## Bordetella pertussis Molybdopterin synthase catalytic subunit (moaE)

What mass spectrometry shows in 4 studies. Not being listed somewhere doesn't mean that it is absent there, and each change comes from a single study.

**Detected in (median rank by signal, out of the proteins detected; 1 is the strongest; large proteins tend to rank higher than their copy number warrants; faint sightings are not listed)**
cultured cells	no. 840 of 1500 (3 studies, 750 to 960)

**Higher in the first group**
hfq deletion vs wild type, both in iron-replete medium — Bordetella pertussis Tohama I cultured in Steiner-Scholte medium — quantified only in hfq mutant iron-replete (n=4)

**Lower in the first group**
iron-depleted vs iron-replete medium, hfq mutant — Bordetella pertussis Tohama I cultured in Steiner-Scholte medium — quantified only in hfq mutant iron-replete (n=4)